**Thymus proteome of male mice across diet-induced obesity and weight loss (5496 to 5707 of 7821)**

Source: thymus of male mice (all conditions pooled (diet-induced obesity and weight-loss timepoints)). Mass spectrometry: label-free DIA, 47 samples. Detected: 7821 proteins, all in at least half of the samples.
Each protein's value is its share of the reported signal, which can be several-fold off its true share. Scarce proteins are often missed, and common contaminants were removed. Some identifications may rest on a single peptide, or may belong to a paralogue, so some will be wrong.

| Symbol | Accession | Name | Amount (ppm) | Seen in |
| --- | --- | --- | --- | --- |
| Tango2 | P54797 | Transport and Golgi organization 2 homolog | 9.3 | 47/47 |
| Cant1 | Q8VCF1 | Soluble calcium-activated nucleotidase 1 | 9.3 | 47/47 |
| Dennd1a | Q8K382 | DENN domain-containing protein 1A | 9.3 | 47/47 |
| Smad5 | P97454 | Mothers against decapentaplegic homolog 5 | 9.3 | 47/47 |
| Ngp | O08692 | Neutrophilic granule protein | 9.3 | 46/47 |
| Igkv5-48 | P01642 | Immunoglobulin kappa variable 5-48 | 9.3 | 47/47 |
| Cfap36 | Q8C6E0 | Cilia- and flagella-associated protein 36 | 9.3 | 47/47 |
| Q8C708 | Q8C708 | Transmembrane protein C16orf54 homolog | 9.3 | 47/47 |
| Pi4kb | Q8BKC8 | Phosphatidylinositol 4-kinase beta | 9.3 | 47/47 |
| Rbks | Q8R1Q9 | Ribokinase | 9.3 | 47/47 |
| Fcho2 | Q3UQN2 | F-BAR domain only protein 2 | 9.3 | 47/47 |
| Gtf2h3 | Q8VD76 | General transcription factor IIH subunit 3 | 9.3 | 47/47 |
| Lmf1 | Q3U3R4 | Lipase maturation factor 1 | 9.3 | 47/47 |
| Gnai1 | B2RSH2 | Guanine nucleotide-binding protein G(i) subunit alpha-1 | 9.3 | 47/47 |
| Ankle2 | Q6P1H6 | Ankyrin repeat and LEM domain-containing protein 2 | 9.3 | 47/47 |
| Mx1 | P09922 | Interferon-induced GTP-binding protein Mx1 | 9.2 | 47/47 |
| Lpl | P11152 | Lipoprotein lipase | 9.2 | 47/47 |
| Atm | Q62388 | Serine-protein kinase ATM | 9.2 | 47/47 |
| Pan2 | Q8BGF7 | PAN2-PAN3 deadenylation complex catalytic subunit Pan2 | 9.2 | 47/47 |
| Tmem222 | Q8BVA2 | Transmembrane protein 222 | 9.2 | 47/47 |
| Srd5a3 | Q9WUP4 | Polyprenal reductase | 9.2 | 47/47 |
| Ifit2 | Q64112 | Interferon-induced protein with tetratricopeptide repeats 2 | 9.2 | 47/47 |
| Mob1a | Q921Y0 | MOB kinase activator 1A | 9.2 | 47/47 |
| Tmem186 | Q9CR76 | Transmembrane protein 186 | 9.2 | 47/47 |
| Znf592 | Q8BHZ4 | Zinc finger protein 592 | 9.2 | 47/47 |
| Ormdl3 | Q9CPZ6 | ORM1-like protein 3 | 9.2 | 47/47 |
| Ccnl1 | Q52KE7 | Cyclin-L1 | 9.2 | 47/47 |
| Pbx2 | O35984 | Pre-B-cell leukemia transcription factor 2 | 9.2 | 47/47 |
| Ncor2 | Q9WU42 | Nuclear receptor corepressor 2 | 9.2 | 47/47 |
| Cdc45 | Q9Z1X9 | Cell division control protein 45 homolog | 9.2 | 47/47 |
| Polr1a | O35134 | DNA-directed RNA polymerase I subunit RPA1 | 9.2 | 47/47 |
| Mrps16 | Q9CPX7 | Small ribosomal subunit protein bS16m | 9.2 | 47/47 |
| Degs1 | O09005 | Sphingolipid delta(4)-desaturase DES1 | 9.2 | 47/47 |
| Zcchc17 | Q9ESX4 | Zinc finger CCHC domain-containing protein 17 | 9.2 | 44/47 |
| Ascc2 | Q91WR3 | Activating signal cointegrator 1 complex subunit 2 | 9.2 | 47/47 |
| Mapda | Q80SY6 | N6-Methyl-AMP deaminase | 9.2 | 47/47 |
| Bbs9 | Q811G0 | Protein PTHB1 | 9.2 | 37/47 |
| Zcchc9 | Q8R1J3 | Zinc finger CCHC domain-containing protein 9 | 9.2 | 45/47 |
| Fut11 | Q8BHC9 | GDP-fucose protein O-fucosyltransferase 4 | 9.2 | 47/47 |
| Cdh3 | P10287 | Cadherin-3 | 9.2 | 47/47 |
| Ttf1 | Q62187 | Transcription termination factor 1 | 9.2 | 47/47 |
| Ing4 | Q8C0D7 | Inhibitor of growth protein 4 | 9.2 | 47/47 |
| Ccnh | Q61458 | Cyclin-H | 9.2 | 47/47 |
| Traf1 | P39428 | TNF receptor-associated factor 1 | 9.2 | 47/47 |
| Rnf123 | Q5XPI3 | E3 ubiquitin-protein ligase RNF123 | 9.2 | 47/47 |
| Lpin1 | Q91ZP3 | Phosphatidate phosphatase LPIN1 | 9.1 | 47/47 |
| Lmod1 | Q8BVA4 | Leiomodin-1 | 9.1 | 47/47 |
| Papolg | Q6PCL9 | Poly(A) polymerase gamma | 9.1 | 43/47 |
| Qsox2 | Q3TMX7 | Sulfhydryl oxidase 2 | 9.1 | 47/47 |
| Rad18 | Q9QXK2 | E3 ubiquitin-protein ligase RAD18 | 9.1 | 47/47 |
| Ube2t | Q9CQ37 | Ubiquitin-conjugating enzyme E2 T | 9.1 | 47/47 |
| Nos2 | P29477 | Nitric oxide synthase, inducible | 9.1 | 47/47 |
| Tubb3 | Q9ERD7 | Tubulin beta-3 chain | 9.1 | 47/47 |
| Alg9 | Q8VDI9 | Alpha-1,2-mannosyltransferase ALG9 | 9.1 | 47/47 |
| Taf4b | G5E8Z2 | Transcription initiation factor TFIID subunit 4B | 9.1 | 47/47 |
| Snx20 | Q9D2Y5 | Sorting nexin-20 | 9.1 | 47/47 |
| Gata3 | P23772 | Trans-acting T-cell-specific transcription factor GATA-3 | 9.1 | 47/47 |
| Relch | Q148V7 | RAB11-binding protein RELCH | 9.1 | 47/47 |
| Vps72 | Q62481 | Vacuolar protein sorting-associated protein 72 homolog | 9.1 | 47/47 |
| Uckl1 | Q91YL3 | Uridine-cytidine kinase-like 1 | 9.1 | 47/47 |
| Etv3 | Q8R4Z4 | ETS translocation variant 3 | 9.1 | 47/47 |
| Ranbp17 | Q99NF8 | Ran-binding protein 17 | 9.1 | 44/47 |
| Tfb1m | Q8JZM0 | Dimethyladenosine transferase 1, mitochondrial | 9.1 | 47/47 |
| Dnajc5 | P60904 | DnaJ homolog subfamily C member 5 | 9.1 | 47/47 |
| Ehbp1 | Q69ZW3 | EH domain-binding protein 1 | 9 | 46/47 |
| Tmem35a | Q9D328 | Novel acetylcholine receptor chaperone | 9 | 46/47 |
| Irf5 | P56477 | Interferon regulatory factor 5 | 9 | 47/47 |
| Gnpat | P98192 | Dihydroxyacetone phosphate acyltransferase | 9 | 47/47 |
| Axl | Q00993 | Tyrosine-protein kinase receptor UFO | 9 | 47/47 |
| Slc1a3 | P56564 | Excitatory amino acid transporter 1 | 9 | 47/47 |
| Cog4 | Q8R1U1 | Conserved oligomeric Golgi complex subunit 4 | 9 | 47/47 |
| Pomgnt2 | Q8BW41 | Protein O-linked-mannose beta-1,4-N-acetylglucosaminyltransferase 2 | 9 | 46/47 |
| Plvap | Q91VC4 | Plasmalemma vesicle-associated protein | 9 | 47/47 |
| Pabir1 | Q9DB52 | P2R1A-PPP2R2A-interacting phosphatase regulator 1 | 9 | 46/47 |
| Polb | Q8K409 | DNA polymerase beta | 9 | 47/47 |
| Ank2 | Q8C8R3 | Ankyrin-2 | 9 | 47/47 |
| Cyp4v2 | Q9DBW0 | Cytochrome P450 4V2 | 9 | 47/47 |
| Madd | Q80U28 | MAP kinase-activating death domain protein | 9 | 47/47 |
| Ercc4 | Q9QZD4 | DNA repair endonuclease XPF | 9 | 47/47 |
| Cebpzos | Q8BTE5 | Protein CEBPZOS | 9 | 44/47 |
| Cir1 | Q9DA19 | Corepressor interacting with RBPJ 1 | 9 | 45/47 |
| Mkln1 | O89050 | Muskelin | 9 | 47/47 |
| Trmt1 | Q3TX08 | tRNA (guanine(26)-N(2))-dimethyltransferase | 9 | 47/47 |
| Cnot4 | Q8BT14 | CCR4-NOT transcription complex subunit 4 | 9 | 47/47 |
| Bbx | Q8VBW5 | HMG box transcription factor BBX | 9 | 45/47 |
| Smg6 | P61406 | Telomerase-binding protein EST1A | 9 | 47/47 |
| Rabl3 | Q9D4V7 | Rab-like protein 3 | 9 | 46/47 |
| Tor1aip2 | Q8BYU6 | Torsin-1A-interacting protein 2 | 9 | 47/47 |
| Mblac2 | Q8BL86 | Acyl-coenzyme A thioesterase MBLAC2 | 8.9 | 46/47 |
| Zbtb33 | Q8BN78 | Transcriptional regulator Kaiso | 8.9 | 47/47 |
| Src | P05480 | Proto-oncogene tyrosine-protein kinase Src | 8.9 | 47/47 |
| Stk38l | Q7TSE6 | Serine/threonine-protein kinase 38-like | 8.9 | 47/47 |
| Dhrs13 | Q5SS80 | Dehydrogenase/reductase SDR family member 13 | 8.9 | 47/47 |
| Naa11 | Q3UX61 | N-alpha-acetyltransferase 11 | 8.9 | 47/47 |
| Cyth4 | Q80YW0 | Cytohesin-4 | 8.9 | 47/47 |
| Snx29 | Q9D3S3 | Sorting nexin-29 | 8.9 | 47/47 |
| Ptgfrn | Q9WV91 | Prostaglandin F2 receptor negative regulator | 8.9 | 47/47 |
| Pitpnm2 | Q6ZPQ6 | Membrane-associated phosphatidylinositol transfer protein 2 | 8.9 | 47/47 |
| Cfi | Q61129 | Complement factor I | 8.9 | 47/47 |
| Sgce | O70258 | Epsilon-sarcoglycan | 8.9 | 47/47 |
| Slc39a10 | Q6P5F6 | Zinc transporter ZIP10 | 8.9 | 47/47 |
| Dhrs3 | O88876 | Short-chain dehydrogenase/reductase 3 | 8.9 | 47/47 |
| Ccdc50 | Q810U5 | Coiled-coil domain-containing protein 50 | 8.9 | 47/47 |
| Ecsit | Q9QZH6 | Evolutionarily conserved signaling intermediate in Toll pathway, mitochondrial | 8.9 | 47/47 |
| Ddhd2 | Q80Y98 | Triacylglycerol hydrolase DDHD2 | 8.9 | 47/47 |
| Susd2 | Q9DBX3 | Sushi domain-containing protein 2 | 8.9 | 47/47 |
| Fam120c | Q8C3F2 | Constitutive coactivator of PPAR-gamma-like protein 2 | 8.9 | 47/47 |
| Fbln1 | Q08879 | Fibulin-1 | 8.9 | 47/47 |
| Slc16a10 | Q3U9N9 | Monocarboxylate transporter 10 | 8.9 | 47/47 |
| Ripor1 | Q68FE6 | Rho family-interacting cell polarization regulator 1 | 8.9 | 47/47 |
| Prdm10 | Q3UTQ7 | PR domain zinc finger protein 10 | 8.8 | 47/47 |
| Slc27a3 | O88561 | Long-chain fatty acid transport protein 3 | 8.8 | 47/47 |
| Cobll1 | Q3UMF0 | Cordon-bleu protein-like 1 | 8.8 | 47/47 |
| Stim2 | P83093 | Stromal interaction molecule 2 | 8.8 | 47/47 |
| Mycbp2 | Q7TPH6 | E3 ubiquitin-protein ligase MYCBP2 | 8.8 | 47/47 |
| Ero1b | Q8R2E9 | ERO1-like protein beta | 8.8 | 47/47 |
| Orc4 | O88708 | Origin recognition complex subunit 4 | 8.8 | 47/47 |
| Rnf170 | Q8CBG9 | E3 ubiquitin-protein ligase RNF170 | 8.8 | 47/47 |
| Ace | P09470 | Angiotensin-converting enzyme | 8.8 | 47/47 |
| Ca13 | Q9D6N1 | Carbonic anhydrase 13 | 8.8 | 45/47 |
| Dnah1 | E9Q8T7 | Dynein axonemal heavy chain 1 | 8.8 | 47/47 |
| Mettl6 | Q8BVH9 | tRNA N(3)-cytidine methyltransferase METTL6 | 8.8 | 44/47 |
| Tbk1 | Q9WUN2 | Serine/threonine-protein kinase TBK1 | 8.8 | 47/47 |
| Clec3b | P43025 | Tetranectin | 8.8 | 47/47 |
| Selenop | P70274 | Selenoprotein P | 8.8 | 47/47 |
| Tlk2 | O55047 | Serine/threonine-protein kinase tousled-like 2 | 8.8 | 47/47 |
| Pacsin3 | Q99JB8 | Protein kinase C and casein kinase II substrate protein 3 | 8.7 | 47/47 |
| Prc1 | Q99K43 | Protein regulator of cytokinesis 1 | 8.7 | 47/47 |
| Pggt1b | Q8BUY9 | Geranylgeranyl transferase type-1 subunit beta | 8.7 | 47/47 |
| Jak2 | Q62120 | Tyrosine-protein kinase JAK2 | 8.7 | 47/47 |
| Pcbp3 | P57722 | Poly(rC)-binding protein 3 | 8.7 | 47/47 |
| Capn5 | O08688 | Calpain-5 | 8.7 | 47/47 |
| Cdkal1 | Q91WE6 | Threonylcarbamoyladenosine tRNA methylthiotransferase | 8.7 | 47/47 |
| Tnnc1 | P19123 | Troponin C, slow skeletal and cardiac muscles | 8.7 | 35/47 |
| Pacsin1 | Q61644 | Protein kinase C and casein kinase substrate in neurons protein 1 | 8.7 | 47/47 |
| Runx3 | Q64131 | Runt-related transcription factor 3 | 8.7 | 47/47 |
| Ltbp4 | Q8K4G1 | Latent-transforming growth factor beta-binding protein 4 | 8.7 | 47/47 |
| Ptdss2 | Q9Z1X2 | Phosphatidylserine synthase 2 | 8.7 | 47/47 |
| Dhx33 | Q80VY9 | ATP-dependent RNA helicase DHX33 | 8.7 | 47/47 |
| Znf318 | Q99PP2 | Zinc finger protein 318 | 8.7 | 47/47 |
| Naprt | Q8CC86 | Nicotinate phosphoribosyltransferase | 8.7 | 47/47 |
| Bcl2l11 | O54918 | Bcl-2-like protein 11 | 8.7 | 47/47 |
| Riox1 | Q9JJF3 | Ribosomal oxygenase 1 | 8.7 | 47/47 |
| Elp4 | Q9ER73 | Elongator complex protein 4 | 8.7 | 47/47 |
| Pdzd11 | Q9CZG9 | PDZ domain-containing protein 11 | 8.7 | 47/47 |
| Rpp38 | Q80UU2 | Ribonuclease P protein subunit p38 | 8.7 | 47/47 |
| Mga | A2AWL7 | MAX gene-associated protein | 8.7 | 46/47 |
| Rce1 | P57791 | CAAX prenyl protease 2 | 8.7 | 47/47 |
| P01729 | P01729 | Ig lambda-2 chain V region MOPC 315 | 8.6 | 33/47 |
| Bad | Q61337 | Bcl2-associated agonist of cell death | 8.6 | 47/47 |
| Rpap1 | Q80TE0 | RNA polymerase II-associated protein 1 | 8.6 | 47/47 |
| Ifi202 | Q9R002 | Interferon-activable protein 202 | 8.6 | 47/47 |
| Rab23 | P35288 | Ras-related protein Rab-23 | 8.6 | 40/47 |
| Abhd17b | Q7M759 | Alpha/beta hydrolase domain-containing protein 17B | 8.6 | 47/47 |
| Rbm19 | Q8R3C6 | Probable RNA-binding protein 19 | 8.6 | 47/47 |
| Fibp | Q9JI19 | Acidic fibroblast growth factor intracellular-binding protein | 8.6 | 47/47 |
| P01741 | P01741 | Ig heavy chain V region | 8.6 | 45/47 |
| Cryzl2 | Q3UNZ8 | Quinone oxidoreductase-like protein 2 | 8.6 | 47/47 |
| Pkig | O70139 | cAMP-dependent protein kinase inhibitor gamma | 8.6 | 39/47 |
| Card11 | Q8CIS0 | Caspase recruitment domain-containing protein 11 | 8.6 | 47/47 |
| Ascc3 | E9PZJ8 | Activating signal cointegrator 1 complex subunit 3 | 8.6 | 47/47 |
| Bloc1s5 | Q8R015 | Biogenesis of lysosome-related organelles complex 1 subunit 5 | 8.6 | 47/47 |
| Rpp40 | Q8R1F9 | Ribonuclease P protein subunit p40 | 8.6 | 47/47 |
| Ccdc85c | E9Q6B2 | Coiled-coil domain-containing protein 85C | 8.6 | 47/47 |
| Kif14 | L0N7N1 | Kinesin-like protein KIF14 | 8.6 | 44/47 |
| Fsaf1 | Q8CIL4 | 40S small subunit processome assembly factor 1 | 8.6 | 47/47 |
| Itprip | Q3TNL8 | Inositol 1,4,5-trisphosphate receptor-interacting protein | 8.6 | 47/47 |
| Rag1 | P15919 | V(D)J recombination-activating protein 1 | 8.6 | 47/47 |
| Gca | Q8VC88 | Grancalcin | 8.6 | 47/47 |
| Sfxn5 | Q925N0 | Sideroflexin-5 | 8.6 | 42/47 |
| Mrps31 | Q61733 | Small ribosomal subunit protein mS31 | 8.6 | 47/47 |
| Nenf | Q9CQ45 | Neudesin | 8.5 | 47/47 |
| Vps50 | Q8CI71 | Syndetin | 8.5 | 47/47 |
| Haus7 | Q8BKT8 | HAUS augmin-like complex subunit 7 | 8.5 | 47/47 |
| Baz2a | Q91YE5 | Bromodomain adjacent to zinc finger domain protein 2A | 8.5 | 47/47 |
| Steep1 | Q8VDP2 | STING ER exit protein | 8.5 | 46/47 |
| Fads2 | Q9Z0R9 | Acyl-CoA 6-desaturase | 8.5 | 47/47 |
| Esam | Q925F2 | Endothelial cell-selective adhesion molecule | 8.5 | 47/47 |
| Slc35a1 | Q61420 | CMP-sialic acid transporter | 8.5 | 46/47 |
| Tbc1d4 | Q8BYJ6 | TBC1 domain family member 4 | 8.5 | 47/47 |
| Ttc4 | Q8R3H9 | Tetratricopeptide repeat protein 4 | 8.5 | 47/47 |
| Trerf1 | Q8BXJ2 | Transcriptional-regulating factor 1 | 8.5 | 47/47 |
| Cdk5rap2 | Q8K389 | CDK5 regulatory subunit-associated protein 2 | 8.5 | 47/47 |
| Nfib | P97863 | Nuclear factor 1 B-type | 8.5 | 43/47 |
| Klhl11 | Q8CE33 | Kelch-like protein 11 | 8.5 | 47/47 |
| Spen | Q62504 | Msx2-interacting protein | 8.5 | 47/47 |
| Klk1b11 | P15946 | Kallikrein 1-related peptidase b11 | 8.5 | 34/47 |
| Marf1 | Q8BJ34 | Meiosis regulator and mRNA stability factor 1 | 8.5 | 47/47 |
| Dmtn | Q9WV69 | Dematin | 8.5 | 47/47 |
| Ncoa2 | Q61026 | Nuclear receptor coactivator 2 | 8.5 | 47/47 |
| Ltn1 | Q6A009 | E3 ubiquitin-protein ligase listerin | 8.5 | 47/47 |
| Tacc3 | Q9JJ11 | Transforming acidic coiled-coil-containing protein 3 | 8.5 | 47/47 |
| Hapln1 | Q9QUP5 | Hyaluronan and proteoglycan link protein 1 | 8.5 | 27/47 |
| Reep3 | Q99KK1 | Receptor expression-enhancing protein 3 | 8.4 | 47/47 |
| Coq5 | Q9CXI0 | 2-methoxy-6-polyprenyl-1,4-benzoquinol methylase, mitochondrial | 8.4 | 47/47 |
| Rbm12b2 | Q66JV4 | RNA-binding protein 12B-B | 8.4 | 47/47 |
| Slc30a6 | Q8BJM5 | Zinc transporter 6 | 8.4 | 45/47 |
| Slc38a2 | Q8CFE6 | Sodium-coupled neutral amino acid symporter 2 | 8.4 | 47/47 |
| Pias4 | Q9JM05 | E3 SUMO-protein ligase PIAS4 | 8.4 | 47/47 |
| Vwf | Q8CIZ8 | von Willebrand factor | 8.4 | 47/47 |
| Ptpn22 | P29352 | Tyrosine-protein phosphatase non-receptor type 22 | 8.4 | 47/47 |
| Slc25a17 | O70579 | Peroxisomal membrane protein PMP34 | 8.4 | 47/47 |
| Setdb1 | O88974 | Histone-lysine N-methyltransferase SETDB1 | 8.4 | 47/47 |
| Med29 | Q9DB91 | Mediator of RNA polymerase II transcription subunit 29 | 8.4 | 47/47 |
| Slc39a11 | Q8BWY7 | Zinc transporter ZIP11 | 8.4 | 47/47 |
| Dipk1a | Q9D6I7 | Divergent protein kinase domain 1A | 8.4 | 47/47 |
| Mitd1 | Q8VDV8 | MIT domain-containing protein 1 | 8.4 | 47/47 |
| Ifih1 | Q8R5F7 | Interferon-induced helicase C domain-containing protein 1 | 8.4 | 47/47 |
| Mtarc1 | Q9CW42 | Mitochondrial amidoxime-reducing component 1 | 8.4 | 45/47 |
| Poc5 | Q9DBS8 | Centrosomal protein POC5 | 8.4 | 47/47 |
| Prnp | P04925 | Major prion protein | 8.4 | 47/47 |
| Mmtag2 | Q99LX5 | Multiple myeloma tumor-associated protein 2 homolog | 8.4 | 47/47 |